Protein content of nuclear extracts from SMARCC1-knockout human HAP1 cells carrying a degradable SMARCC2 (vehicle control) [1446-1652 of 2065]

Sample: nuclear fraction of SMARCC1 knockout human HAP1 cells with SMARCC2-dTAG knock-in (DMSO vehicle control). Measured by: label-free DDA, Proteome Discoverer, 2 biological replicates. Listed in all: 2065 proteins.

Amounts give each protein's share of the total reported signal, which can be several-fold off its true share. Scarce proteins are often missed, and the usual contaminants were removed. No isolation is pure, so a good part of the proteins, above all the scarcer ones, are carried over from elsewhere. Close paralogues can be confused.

gene,description,share (ppm)
MRPS16,Small ribosomal subunit protein bS16m,36
MDH2,"Malate dehydrogenase, mitochondrial",36
EIF3F,Eukaryotic translation initiation factor 3 subunit F,36
BBX,HMG box transcription factor BBX,36
NACA,Nascent polypeptide-associated complex subunit alpha,36
ARPC5L,Actin-related protein 2/3 complex subunit 5-like protein,36
NTHL1,Endonuclease III-like protein 1,36
NUP155,Nuclear pore complex protein Nup155,35
SCD,Stearoyl-CoA desaturase,35
RANBP1,Ran-specific GTPase-activating protein,35
NDUFAF3,NADH dehydrogenase [ubiquinone] 1 alpha subcomplex assembly factor 3,35
OXA1L,Mitochondrial inner membrane protein OXA1L,35
DNAJC9,DnaJ homolog subfamily C member 9,35
COX7C,"Cytochrome c oxidase subunit 7C, mitochondrial",35
MDK,Midkine,35
CHAF1A,Chromatin assembly factor 1 subunit A,35
SPCS2,Signal peptidase complex subunit 2,35
CHAMP1,Chromosome alignment-maintaining phosphoprotein 1,35
SCO1,"Protein SCO1 homolog, mitochondrial",35
CCDC86,Coiled-coil domain-containing protein 86,35
ADD3,Gamma-adducin,35
EIF3G,Eukaryotic translation initiation factor 3 subunit G,35
MRM3,"rRNA methyltransferase 3, mitochondrial",35
DLG3,Disks large homolog 3,35
TFAP2C,Transcription factor AP-2 gamma,35
CCNL2,Cyclin-L2,35
RPS28,Small ribosomal subunit protein eS28,34
HIRIP3,HIRA-interacting protein 3,34
RNPC3,RNA-binding region-containing protein 3,34
INTS6,Integrator complex subunit 6,34
RALA,Ras-related protein Ral-A,34
ERLIN2,Erlin-2,34
NOP9,Nucleolar protein 9,34
DHX16,Pre-mRNA-splicing factor ATP-dependent RNA helicase DHX16,34
RNF40,E3 ubiquitin-protein ligase BRE1B,34
MNAT1,CDK-activating kinase assembly factor MAT1,34
ORC5,Origin recognition complex subunit 5,34
C1QBP,"Complement component 1 Q subcomponent-binding protein, mitochondrial",34
NDUFS7,"NADH dehydrogenase [ubiquinone] iron-sulfur protein 7, mitochondrial",34
INTS10,Integrator complex subunit 10,33
NOP14,Nucleolar protein 14,33
EIF3E,Eukaryotic translation initiation factor 3 subunit E,33
CEP43,Centrosomal protein 43,33
NSMCE4A,Non-structural maintenance of chromosomes element 4 homolog A,33
CNBP,CCHC-type zinc finger nucleic acid binding protein,33
PDIA3,Protein disulfide-isomerase A3,33
VASP,Vasodilator-stimulated phosphoprotein,33
ORC2,Origin recognition complex subunit 2,33
BMI1,Polycomb complex protein BMI-1,32
CHD8,Chromodomain-helicase-DNA-binding protein 8,32
MAVS,Mitochondrial antiviral-signaling protein,32
LYZ,Lysozyme C,32
KAT8,Histone acetyltransferase KAT8,32
MAP1S,Microtubule-associated protein 1S,32
MRPL48,Large ribosomal subunit protein mL48,32
GTF2F1,General transcription factor IIF subunit 1,32
RAB21,Ras-related protein Rab-21,32
ECT2,Protein ECT2,32
SHROOM2,Protein Shroom2,32
LIN7A,Protein lin-7 homolog A,32
NARS1,"Asparagine--tRNA ligase, cytoplasmic",32
ZNF346,Zinc finger protein 346,32
RAB6A,Ras-related protein Rab-6A,31
NELFA,Negative elongation factor A,31
RBM5,RNA-binding protein 5,31
EIF2A,Eukaryotic translation initiation factor 2A,31
TIMMDC1,"Complex I assembly factor TIMMDC1, mitochondrial",31
CLP1,Polyribonucleotide 5'-hydroxyl-kinase Clp1,31
ATP5MJ,"ATP synthase F(0) complex subunit j, mitochondrial",31
PTMA,Prothymosin alpha,31
EIF3I,Eukaryotic translation initiation factor 3 subunit I,31
RCL1,RNA 3'-terminal phosphate cyclase-like protein,31
ATAD3B,ATPase family AAA domain-containing protein 3B,31
TIMM17B,Mitochondrial import inner membrane translocase subunit Tim17-B,31
OCLN,Occludin,31
GPKOW,G-patch domain and KOW motifs-containing protein,31
ATP6V0D1,V-type proton ATPase subunit d 1,31
SPCS1,Signal peptidase complex subunit 1,31
PSMB6,Proteasome subunit beta type-6,31
PEAK1,Inactive tyrosine-protein kinase PEAK1,30
DECR1,"2,4-dienoyl-CoA reductase [(3E)-enoyl-CoA-producing], mitochondrial",30
TPP2,Tripeptidyl-peptidase 2,30
SNX27,Sorting nexin-27,30
EFNB1,Ephrin-B1,30
PRDX6,Peroxiredoxin-6,30
PSMA7,Proteasome subunit alpha type-7,30
RAB18,Ras-related protein Rab-18,30
NUP210,Nuclear pore membrane glycoprotein 210,30
ATAD3A,ATPase family AAA domain-containing protein 3A,30
GRPEL1,"GrpE protein homolog 1, mitochondrial",30
AK2,"Adenylate kinase 2, mitochondrial",30
EPS15L1,Epidermal growth factor receptor substrate 15-like 1,30
CDCA5,Sororin,30
EIF1AX,"Eukaryotic translation initiation factor 1A, X-chromosomal",30
EMC6,ER membrane protein complex subunit 6,30
LIN7C,Protein lin-7 homolog C,30
NDUFB3,NADH dehydrogenase [ubiquinone] 1 beta subcomplex subunit 3,30
MLEC,Malectin,30
PCLAF,PCNA-associated factor,29
BAZ2A,Bromodomain adjacent to zinc finger domain protein 2A,29
WDR12,Ribosome biogenesis protein WDR12,29
CAAP1,Caspase activity and apoptosis inhibitor 1,29
PSMA5,Proteasome subunit alpha type-5,29
GAS2L3,GAS2-like protein 3,29
SRPK1,SRSF protein kinase 1,29
ANAPC4,Anaphase-promoting complex subunit 4,29
KIFBP,KIF-binding protein,29
GLUL,Glutamine synthetase,29
LDHA,L-lactate dehydrogenase A chain,29
SLC29A1,Equilibrative nucleoside transporter 1,29
MRPS24,Small ribosomal subunit protein uS3m,29
ZNF593,Zinc finger protein 593,29
ALPL,"Alkaline phosphatase, tissue-nonspecific isozyme",28
FKBP11,Peptidyl-prolyl cis-trans isomerase FKBP11,28
MCAT,"Malonyl-CoA-acyl carrier protein transacylase, mitochondrial",28
AMOTL1,Angiomotin-like protein 1,28
ZCCHC8,Zinc finger CCHC domain-containing protein 8,28
CYB5R3,NADH-cytochrome b5 reductase 3,28
TPI1,Triosephosphate isomerase,28
ZNF592,Zinc finger protein 592,28
TBC1D24,TBC1 domain family member 24,28
HSPE1,"10 kDa heat shock protein, mitochondrial",28
BACC1,BPTF-associated chromatin complex component 1,28
INIP,SOSS complex subunit C,28
RAB1B,Ras-related protein Rab-1B,28
HDAC1,Histone deacetylase 1,28
UQCR10,Cytochrome b-c1 complex subunit 9,28
CYCS,Cytochrome c,28
SEH1L,Nucleoporin SEH1,28
ISG20L2,Interferon-stimulated 20 kDa exonuclease-like 2,28
MRRF,"Ribosome-recycling factor, mitochondrial",28
BCAP31,B-cell receptor-associated protein 31,27
ZNF516,Zinc finger protein 516,27
MARS1,"Methionine--tRNA ligase, cytoplasmic",27
POR,NADPH--cytochrome P450 reductase,27
LAMTOR1,Ragulator complex protein LAMTOR1,27
TUBB6,Tubulin beta-6 chain,27
NUFIP2,FMR1-interacting protein NUFIP2,27
PRDX3,"Thioredoxin-dependent peroxide reductase, mitochondrial",27
NIPBL,Nipped-B-like protein,27
CBLL1,E3 ubiquitin-protein ligase Hakai,27
UBA52,Ubiquitin-ribosomal protein eL40 fusion protein,27
EIF4B,Eukaryotic translation initiation factor 4B,27
PDLIM7,PDZ and LIM domain protein 7,27
CUL1,Cullin-1,27
DSG2,Desmoglein-2,27
NUP205,Nuclear pore complex protein Nup205,27
ZNF787,Zinc finger protein 787,27
C19orf47,Uncharacterized protein C19orf47,27
CACYBP,Calcyclin-binding protein,26
TM9SF4,Transmembrane 9 superfamily member 4,26
ACTR8,Actin-related protein 8,26
NSMCE3,Non-structural maintenance of chromosomes element 3 homolog,26
GLIPR2,Golgi-associated plant pathogenesis-related protein 1,26
MED30,Mediator of RNA polymerase II transcription subunit 30,26
DRG1,Developmentally-regulated GTP-binding protein 1,26
PIK3C2A,Phosphatidylinositol 4-phosphate 3-kinase C2 domain-containing subunit alpha,26
KAT7,Histone acetyltransferase KAT7,26
NELFB,Negative elongation factor B,26
GPATCH8,G patch domain-containing protein 8,26
TFRC,Transferrin receptor protein 1,26
NUP85,Nuclear pore complex protein Nup85,26
PSMD6,26S proteasome non-ATPase regulatory subunit 6,26
DARS2,"Aspartate--tRNA ligase, mitochondrial",26
CKMT1A,"Creatine kinase U-type, mitochondrial",26
DENR,Density-regulated protein,26
WDR76,WD repeat-containing protein 76,25
NUP88,Nuclear pore complex protein Nup88,25
TAF2,Transcription initiation factor TFIID subunit 2,25
GK3,Glycerol kinase 3,25
CNN2,Calponin-2,25
TRMT10C,tRNA methyltransferase 10 homolog C,25
MTA1,Metastasis-associated protein MTA1,25
CDC42,Cell division control protein 42 homolog,25
CCNT1,Cyclin-T1,25
NDUFAF4,NADH dehydrogenase [ubiquinone] 1 alpha subcomplex assembly factor 4,25
TAF9B,Transcription initiation factor TFIID subunit 9B,25
TUBAL3,Tubulin alpha chain-like 3,25
HERC2,E3 ubiquitin-protein ligase HERC2,25
NUP98,Nuclear pore complex protein Nup98-Nup96,25
EZH2,Histone-lysine N-methyltransferase EZH2,25
PI4KA,Phosphatidylinositol 4-kinase alpha,25
INCENP,Inner centromere protein,25
RHOG,Rho-related GTP-binding protein RhoG,25
NDUFB4,NADH dehydrogenase [ubiquinone] 1 beta subcomplex subunit 4,25
LIMCH1,LIM and calponin homology domains-containing protein 1,25
SH3BGRL,Adapter SH3BGRL,24
ATAD5,ATPase family AAA domain-containing protein 5,24
RAP1B,Ras-related protein Rap-1b,24
ERAL1,"GTPase Era, mitochondrial",24
CCNH,Cyclin-H,24
YEATS4,YEATS domain-containing protein 4,24
UCHL5,Ubiquitin carboxyl-terminal hydrolase isozyme L5,24
TMEM214,Transmembrane protein 214,24
GABARAPL2,Gamma-aminobutyric acid receptor-associated protein-like 2,24
MAGI1,"Membrane-associated guanylate kinase, WW and PDZ domain-containing protein 1",24
ANK3,Ankyrin-3,24
SLC25A24,Mitochondrial adenyl nucleotide antiporter SLC25A24,24
TERF1,Telomeric repeat-binding factor 1,24
SUPV3L1,"ATP-dependent RNA helicase SUPV3L1, mitochondrial",24
PSMD2,26S proteasome non-ATPase regulatory subunit 2,24
RPS27A,Ubiquitin-ribosomal protein eS31 fusion protein,24
POLDIP2,Polymerase delta-interacting protein 2,23
ERCC2,General transcription and DNA repair factor IIH helicase subunit XPD,23
CLPTM1,Putative lipid scramblase CLPTM1,23
CHCHD4,Mitochondrial intermembrane space import and assembly protein 40,23
LZTS2,Leucine zipper putative tumor suppressor 2,23